== Homo sapiens HACD3 (Very-long-chain (3R)-3-hydroxyacyl-CoA dehydratase 3) (entries 1 to 265 of 1060) ==

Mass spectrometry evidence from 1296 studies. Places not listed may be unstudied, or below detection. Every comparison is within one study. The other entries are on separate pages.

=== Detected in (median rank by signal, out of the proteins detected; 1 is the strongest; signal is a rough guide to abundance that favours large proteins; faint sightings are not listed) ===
LGG275 astrocytoma cells: rank 180 of 5300 (1 study)
HEK293A cells: rank 280 of 4400 (1 study)
pancreatic β-like cell spheroids: rank 210 of 2400 (1 study)
neural stem cells: rank 420 of 8400 (2 studies, 320 to 510)
T-REx-293 cells: rank 380 of 7100 (2 studies, 380 to 390)
MKN45 cells: rank 230 of 2400 (1 study)
prostate tumor orthograft (Homo sapiens with Mus musculus): rank 270 of 3000 (1 study)
iPSC-derived neurons: rank 400 of 6800 (6 studies, 280 to 2000)
NUGC-4 cells: rank 240 of 2300 (1 study)
HEK293 Flp-In cells: rank 490 of 8400 (1 study)
IMR-90 cells: rank 480 of 7500 (1 study)
iPSC-derived endothelial cells: rank 460 of 6700 (1 study)
Calu-3 cells: rank 490 of 7400 (2 studies, 430 to 550)
A549-ACE2 cells (Homo sapiens with Severe acute respiratory syndrome-related coronavirus): rank 430 of 5700 (1 study)
adrenal gland: rank 460 of 6300 (3 studies, 300 to 490)
OV231 cells: rank 490 of 7200 (1 study)
Huh7 xenograft tumor (Homo sapiens with Mus musculus): rank 390 of 4400 (1 study)
Huh-7 Lunet cells: rank 310 of 2700 (1 study)
HFE145 cells: rank 300 of 2400 (1 study)
pancreatic stroma: rank 270 of 2000 (1 study)
HEK293T cells (Homo sapiens with Severe acute respiratory syndrome coronavirus 2): rank 440 of 5200 (1 study)
iPSC-derived astrocytes: rank 510 of 6800 (4 studies, 470 to 1700)
Hep3B2.1-7 cells: rank 510 of 6600 (1 study)
BJ fibroblasts: rank 320 of 2500 (1 study)
1411H cells: rank 300 of 2100 (1 study)
pheochromocytoma cells: rank 390 of 3600 (1 study)
BT-20 cells: rank 500 of 6000 (2 studies, 460 to 550)
Calu-3 cells (Homo sapiens with Severe acute respiratory syndrome coronavirus 2): rank 560 of 7400 (4 studies, 200 to 2200)
induced hepatocytes: rank 510 of 5900 (1 study)
bile duct: rank 460 of 4600 (1 study)
cardiac microtissue: rank 390 of 3300 (1 study)
MKL-1 cells (Homo sapiens with Merkel cell polyomavirus): rank 440 of 3900 (1 study)
induced neurons: rank 540 of 5900 (5 studies, 250 to 2200)
LPS141 cells: rank 580 of 6600 (1 study)
SK-MEL-2 cells: rank 570 of 6600 (1 study)
LS1034 cells: rank 640 of 7900 (1 study)
cultured cancer cells: rank 660 of 8300 (1 study)
LS174T cells: rank 560 of 6000 (1 study)
perirhinal cortex: rank 520 of 4900 (1 study)
Huh7 cells (Homo sapiens with MERS coronavirus): rank 610 of 6900 (1 study)
liver metastasis: rank 630 of 7000 (1 study)
low-grade serous ovarian cancer cells: rank 440 of 3400 (1 study)
OVCAR-3 cells: rank 710 of 8700 (2 studies, 400 to 1000)
A549 cells (Homo sapiens with Influenza B virus): rank 560 of 5300 (1 study)
craniopharyngioma: rank 460 of 3600 (1 study)
adrenal medulla: rank 400 of 2400 (1 study)
iPSC-derived neural stem cells (Homo sapiens with Zika virus): rank 310 of 1500 (1 study)
KM12SM cells: rank 670 of 6700 (1 study)
PEO1 cells: rank 660 of 6300 (1 study)
A549 cells (Homo sapiens with Influenza A virus): rank 710 of 7100 (4 studies, 500 to 1200)
HepAD38 cells: rank 560 of 4400 (1 study)
MCF7-TR cells: rank 480 of 3100 (1 study)
iPSC-derived midbrain dopaminergic neurons: rank 700 of 6800 (2 studies, 600 to 800)
medulloblastoma tumor: rank 780 of 8300 (1 study)
CA1 region of hippocampus: rank 640 of 5300 (1 study)
paraganglioma: rank 520 of 3500 (1 study)
Huh7 cells (Homo sapiens with SARS coronavirus): rank 710 of 6500 (1 study)
patient-derived tumoroids: rank 720 of 6600 (1 study)
stem cell-derived cerebral organoids: rank 660 of 5600 (1 study)
RD cells: rank 780 of 7700 (2 studies, 650 to 910)
HEK293 cells: rank 680 of 5700 (50 studies, middle half 370 to 1000)
cerebral organoids: rank 680 of 5700 (8 studies, middle half 620 to 1000)
DU145 cells: rank 710 of 6200 (2 studies, 650 to 780)
iPSC-derived podocytes: rank 530 of 3400 (1 study)
brain: rank 620 of 4700 (5 studies, 400 to 1400)
PSN1 cells: rank 870 of 8900 (1 study)
entorhinal cortex: rank 640 of 4800 (1 study)
frontal lobe: rank 500 of 3000 (1 study)
Flp-In T-REx 293 cells: rank 840 of 8300 (1 study)
H1299 cells: rank 790 of 7300 (3 studies, 260 to 1500)
BE(2)-C cells: rank 690 of 5400 (2 studies, 620 to 770)
telencephalic organoids: rank 720 of 5900 (1 study)
MNT-1 cells: rank 710 of 5800 (2 studies, 560 to 870)
TIG-3 cells: rank 770 of 6700 (1 study)
HAP1 cells: rank 790 of 7000 (12 studies, middle half 440 to 1200)
glioblastoma stem cells: rank 510 of 2900 (2 studies, 280 to 740)
CaOV3 cells: rank 670 of 5000 (1 study)
IMR-32 cells: rank 540 of 3200 (1 study)
proximal tubular epithelial cells: rank 760 of 6400 (1 study)
lung microvascular endothelial cells: rank 650 of 4600 (1 study)
iPSC-derived retinal pigment epithelium: rank 840 of 7600 (1 study)
EA.hy926 cells: rank 860 of 7900 (2 studies, 600 to 1100)
differentiated neurons: rank 550 of 3200 (1 study)
iPSC-derived cardiac cells: rank 810 of 6800 (1 study)
Huh7 cells (Homo sapiens with Dengue virus): rank 420 of 1800 (1 study)
bone marrow-derived mesenchymal stromal cells: rank 250 of 650 (1 study)
medulloblastoma: rank 860 of 7700 (2 studies, 760 to 970)
enteroids: rank 780 of 6300 (1 study)
HCT-15 cells: rank 730 of 5400 (1 study)
hippocampal graft (Homo sapiens with Mus musculus): rank 870 of 7600 (1 study)
cortical organoids: rank 690 of 4800 (5 studies, 240 to 1300)
NCI-H660 cells: rank 970 of 9500 (1 study)
lentoid bodies: rank 940 of 8700 (1 study)
gingival epithelial cells: rank 340 of 1100 (1 study)
HMy2.C1R cells: rank 890 of 7700 (1 study)
hepatic stellate cells: rank 820 of 6400 (1 study)
skin tumor: rank 830 of 6500 (1 study)
NBL-S cells: rank 640 of 3900 (1 study)
amniotic fluid cells: rank 540 of 2700 (1 study)
CD8+ T cell clones: rank 550 of 2800 (1 study)
iPSC-derived neural stem cells (Homo sapiens with Dengue virus): rank 400 of 1500 (1 study)
451Lu cells: rank 650 of 4000 (1 study)
HT-29 cells: rank 900 of 7500 (5 studies, 65 to 3400)
SK-N-BE(2) cells: rank 840 of 6600 (2 studies, 790 to 890)
OE33 cells: rank 700 of 4600 (2 studies, 420 to 990)
Huh7 cells (Homo sapiens with Zika virus): rank 440 of 1800 (1 study)
MFM223 and MDA-MB-231 cells: rank 870 of 6900 (1 study)
N/TERT-1 keratinocytes: rank 860 of 6900 (1 study)
COR-L24 cells: rank 970 of 8500 (1 study)
ventricular zone: rank 530 of 2600 (1 study)
HFF-1 cells (Homo sapiens with Human betaherpesvirus 5): rank 750 of 5100 (1 study)
Huh7 cells: rank 890 of 7000 (12 studies, middle half 460 to 1300)
substantia nigra: rank 600 of 3200 (4 studies, 440 to 620)
cerebellum: rank 650 of 3700 (5 studies, 520 to 1200)
neural progenitor cells: rank 860 of 6500 (4 studies, 520 to 1100)
SaOS-2 cells: rank 780 of 5400 (2 studies, 770 to 790)
bladder cancer cell lines: rank 750 of 4900 (1 study)
hepatocytes: rank 640 of 3500 (7 studies, 500 to 860)
iPSC-derived neural stem cells: rank 420 of 1500 (1 study)
microglia: rank 920 of 7200 (1 study)
Huh7 cells (Homo sapiens with Poliovirus): rank 460 of 1800 (1 study)
prostate cancer cells: rank 990 of 8400 (2 studies, 900 to 1100)
VCaP cells: rank 860 of 6300 (2 studies, 620 to 1100)
colorectal cancer organoids: rank 860 of 6200 (3 studies, 360 to 960)
dentate gyrus: rank 760 of 4900 (1 study)
QH cells: rank 650 of 3500 (1 study)
MDA-MB-415 cells: rank 700 of 4000 (1 study)
AC16 cells: rank 890 of 6500 (2 studies, 750 to 1000)
293T cells: rank 810 of 5400 (2 studies, 620 to 1000)
iPSC-derived dopaminergic neurons: rank 1000 of 8800 (1 study)
A2780 cells: rank 950 of 7300 (3 studies, 530 to 3300)
SW620 cells: rank 900 of 6500 (5 studies, 650 to 1100)
SH-SY5Y cells: rank 950 of 7300 (14 studies, middle half 810 to 1700)
A549 cells: rank 880 of 6300 (28 studies, middle half 580 to 1300)
KM12C cells: rank 920 of 6800 (1 study)
CuFi-5 cells: rank 680 of 3700 (1 study)
OE19 cells: rank 640 of 3200 (1 study)
induced pluripotent stem cells: rank 930 of 7000 (20 studies, middle half 770 to 1100)
NCI-H2030 cells: rank 840 of 5600 (2 studies, 650 to 1000)
outer annulus fibrosus: rank 440 of 1500 (1 study)
double-positive cells: rank 860 of 5800 (1 study)
Capan-2 cells: rank 790 of 4900 (1 study)
WaGa cells (Homo sapiens with Merkel cell polyomavirus): rank 730 of 4200 (1 study)
iPSC-derived cortical neurons: rank 840 of 5500 (2 studies, 780 to 890)
BT-474 cells: rank 900 of 6100 (3 studies, 870 to 2900)
brainstem: rank 730 of 4000 (1 study)
thyroid gland: rank 730 of 4000 (3 studies, 550 to 1000)
T47D cells: rank 710 of 3800 (7 studies, 480 to 1900)
iPSC-derived skeletal muscle cells: rank 400 of 1200 (1 study)
PeTa cells: rank 710 of 3700 (1 study)
A1847 cells: rank 780 of 4400 (1 study)
medulla oblongata: rank 640 of 2900 (1 study)
PNT1A cells: rank 860 of 5300 (1 study)
neurons: rank 900 of 5800 (1 study)
OMM2.3 cells: rank 680 of 3300 (1 study)
293T cells (Homo sapiens with Severe acute respiratory syndrome coronavirus 2): rank 1000 of 7600 (1 study)
HFF-1 cells: rank 870 of 5400 (3 studies, 760 to 2100)
Merkel cell carcinoma xenograft tumor (Homo sapiens with Mus musculus): rank 1200 of 11000 (1 study)
LUHMES cells: rank 830 of 4700 (2 studies, 660 to 990)
intestinal epithelial cell monolayers: rank 900 of 5500 (1 study)
brain organoids (Homo sapiens with Oropouche virus): rank 880 of 5200 (1 study)
iPSC-derived cardioids: rank 820 of 4600 (1 study)
hESC-derived organoids: rank 1000 of 7200 (1 study)
UPMD2 cells: rank 690 of 3200 (1 study)
SK-N-BE(2) cells (Homo sapiens with Human alphaherpesvirus 3): rank 920 of 5600 (1 study)
differentiated neural progenitor cells: rank 950 of 5900 (1 study)
U2OS cells: rank 860 of 4800 (20 studies, middle half 700 to 1500)
UM-UC-3 cells: rank 800 of 4100 (2 studies, 680 to 910)
Purkinje cells: rank 720 of 3400 (1 study)
prostate cancer organoids: rank 1000 of 7100 (1 study)
HEK293T cells: rank 900 of 5300 (45 studies, middle half 540 to 1300)
LNCaP AI cells: rank 1000 of 6700 (1 study)
NIH:OVCAR-3 cells: rank 880 of 4900 (1 study)
MKN cells: rank 590 of 2200 (1 study)
IGROV1 cells: rank 910 of 5200 (1 study)
iPSC-derived astrocytes (Homo sapiens with JC polyomavirus): rank 1100 of 7600 (1 study)
glioma stem cells: rank 1100 of 7000 (3 studies, 410 to 1700)
SK-MEL-239 cells: rank 860 of 4700 (1 study)
SKOV3-IP1 cells: rank 1000 of 6300 (1 study)
HepG2 cells: rank 970 of 5800 (21 studies, middle half 740 to 1100)
A673 cells: rank 980 of 5900 (2 studies, 890 to 1100)
pluripotent stem cell-derived neurons: rank 810 of 4100 (1 study)
HL-60 cells: rank 940 of 5400 (5 studies, 880 to 1700)
iPS cells: rank 740 of 3400 (5 studies, 460 to 870)
hepatocyte spheroids: rank 720 of 3200 (3 studies, 440 to 840)
NT2 cells: rank 1000 of 6100 (2 studies, 800 to 1200)
iPSC-derived midbrain progenitor cells: rank 1100 of 6700 (1 study)
placenta barrier model: rank 1100 of 7000 (1 study)
H441 cells: rank 1100 of 7600 (3 studies, 1000 to 1900)
blood outgrowth endothelial cells: rank 1200 of 8300 (1 study)
iPSC-derived cardiomyocytes: rank 890 of 4600 (8 studies, middle half 560 to 1500)
pericytes: rank 1100 of 6500 (1 study)
patient-derived glioblastoma cells: rank 840 of 4100 (1 study)
LX-2 cells: rank 1100 of 7300 (2 studies, 950 to 1300)
22Rv1 cells: rank 980 of 5600 (6 studies, 480 to 1300)
premotor cortex: rank 800 of 3700 (1 study)
WI-38 cells: rank 660 of 2500 (1 study)
hCMEC/D3 cells: rank 980 of 5500 (2 studies, 230 to 1700)
metastatic pancreatic ductal adenocarcinoma tumor: rank 1100 of 7000 (1 study)
HFE cells: rank 550 of 1700 (1 study)
pancreatic tumor epithelium: rank 750 of 3200 (1 study)
liver: rank 910 of 4700 (21 studies, middle half 640 to 1100)
iPSC-derived cardiomyocyte differentiation culture: rank 890 of 4400 (1 study)
A375R cells: rank 1000 of 5600 (1 study)
epithelial cells: rank 720 of 2900 (1 study)
Expi293F cells: rank 790 of 3400 (1 study)
primary hepatocytes: rank 950 of 4900 (3 studies, 720 to 960)
Flp-In 293 cells: rank 1200 of 7700 (1 study)
urothelial tumor cells: rank 820 of 3700 (1 study)
Huh1 cells: rank 1000 of 5900 (2 studies, 930 to 1100)
NT2-D1 cells: rank 940 of 4800 (1 study)
A549 cells (Homo sapiens with Severe acute respiratory syndrome coronavirus 2): rank 870 of 4100 (4 studies, 630 to 1500)
UPMM2 cells: rank 750 of 3000 (1 study)
CD34+ bone marrow cells: rank 880 of 4100 (1 study)
breast tumor: rank 880 of 4100 (7 studies, 360 to 2000)
EBC-1 cells: rank 1200 of 7100 (1 study)
neuroepithelial stem cells: rank 780 of 3200 (1 study)
trigeminal ganglion: rank 660 of 2300 (1 study)
KYSE-270 cells: rank 1300 of 8300 (1 study)
pluripotent stem cells: rank 1000 of 5600 (1 study)
liver endothelial cells: rank 1300 of 8400 (1 study)
teratoma: rank 820 of 3400 (1 study)
NB1 cells: rank 1300 of 8300 (2 studies, 930 to 1600)
ReN-derived astrocytes: rank 680 of 2300 (1 study)
A549 cells (Homo sapiens with Human adenovirus C serotype 5): rank 1000 of 5600 (1 study)
SK-MEL-28 cells: rank 1200 of 7000 (2 studies, 800 to 1500)
QBI-293 cells: rank 1200 of 7000 (1 study)
A549-ACE2 cells: rank 1100 of 5700 (3 studies, 440 to 2000)
KM12L4a cells: rank 1100 of 5600 (1 study)
2-cell embryo: rank 1100 of 6100 (1 study)
cerebral cortex: rank 1000 of 5500 (5 studies, 710 to 2200)
BxPC-3 cells: rank 830 of 3400 (2 studies, 820 to 830)
OV81.2 cells: rank 1200 of 7200 (1 study)
brain endothelial cells: rank 1300 of 8500 (1 study)
Caco-2 cells: rank 1000 of 4900 (6 studies, 510 to 2400)
umbilical vein endothelial cells: rank 1100 of 5400 (5 studies, 830 to 1500)
high-grade glioma: rank 850 of 3500 (2 studies, 780 to 930)
pancreatic tumor: rank 1300 of 7600 (3 studies, 1200 to 2600)
ERα-CALUX cells: rank 1000 of 4700 (1 study)
PC-3 and PC-3M cells: rank 750 of 2600 (1 study)
urothelial tumoroids: rank 910 of 3800 (1 study)
MEL202 R625G-DEG cells: rank 1300 of 7900 (1 study)
MCF-7 cells: rank 1000 of 4600 (32 studies, middle half 560 to 1500)
diffuse intrinsic pontine glioma cells: rank 750 of 2600 (1 study)
HPNE cells: rank 1000 of 4900 (1 study)
articular chondrocytes: rank 1300 of 7200 (1 study)
SEM cells: rank 1300 of 8100 (1 study)
A549-ACE2 cells (Homo sapiens with Severe acute respiratory syndrome coronavirus 2): rank 1100 of 5700 (3 studies, 440 to 2200)
A375 cells: rank 1100 of 6000 (13 studies, middle half 970 to 1600)
lung adenocarcinoma cells: rank 1200 of 7100 (2 studies, 1100 to 1400)
NUGC cells: rank 700 of 2200 (1 study)
C-28/I2 cells: rank 920 of 3800 (1 study)
kidney organoids: rank 920 of 3800 (2 studies, 560 to 1300)
kidney endothelial cells: rank 1400 of 8500 (1 study)
MV4-11 cells: rank 1200 of 6300 (6 studies, 780 to 2500)
lung endothelial cells: rank 1400 of 8500 (1 study)
bone marrow mesenchymal stromal cells: rank 1000 of 4800 (2 studies, 620 to 1500)
endothelial colony forming cells: rank 1400 of 8300 (1 study)
temporal lobe: rank 920 of 3800 (1 study)
meninges: rank 740 of 2400 (1 study)
GAMG cells: rank 1300 of 7000 (2 studies, 760 to 1800)
placental villi (Homo sapiens with Zika virus): rank 860 of 3200 (1 study)
gastric cancer cell lines: rank 1300 of 7500 (1 study)
prefrontal cortex: rank 1100 of 5000 (2 studies, 510 to 1600)
A431 cells: rank 1300 of 7900 (3 studies, 1200 to 2100)